# Rhodotorula toruloides RHTO_00355 (Protein arginine N-methyltransferase)

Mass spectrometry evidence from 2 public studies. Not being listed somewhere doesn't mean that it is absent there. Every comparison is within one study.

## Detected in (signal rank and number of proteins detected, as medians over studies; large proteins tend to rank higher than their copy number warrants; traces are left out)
* cultured cells: no. 1800 of 3000 (2 studies, 1600 to 2000)

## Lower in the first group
* Rhodotorula toruloides cells grown on xylose in batch bioreactors | 120 h stationary phase vs 48 h exponential phase | 2.4× (n=3)
* Rhodotorula toruloides cells grown on xylose in batch bioreactors | 168 h late stationary phase vs 48 h exponential phase | 2.5× (n=3)